Title: C4B63_51g844c – DNA/RNA-binding protein Alba-like domain-containing protein, Trypanosoma cruzi

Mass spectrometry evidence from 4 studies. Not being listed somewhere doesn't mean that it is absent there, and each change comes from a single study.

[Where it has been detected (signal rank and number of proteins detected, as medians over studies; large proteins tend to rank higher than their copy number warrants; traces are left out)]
cultured cells | #47 of 3200 (1 study)
cultured cells (Trypanosoma cruzi with Rattus norvegicus) | #53 of 3100 (1 study)
trypomastigotes | #130 of 2300 (1 study)

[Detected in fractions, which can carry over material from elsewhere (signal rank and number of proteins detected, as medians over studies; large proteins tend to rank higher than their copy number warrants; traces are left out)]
cultured cells, soluble fraction | #420 of 2000 (1 study)

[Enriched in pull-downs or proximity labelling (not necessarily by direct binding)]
anti-eIF4E4 IP vs control IgG IP, nutritional stress [immunoprecipitates from Trypanosoma cruzi Dm28c epimastigote lysates]: 4.4-fold (n=2)
eIF4E3-GFP pull-down vs GFP alone, nutritional stress [tag pull-downs from Trypanosoma cruzi Dm28c epimastigotes expressing GFP-tagged proteins]: 3-fold (n=3)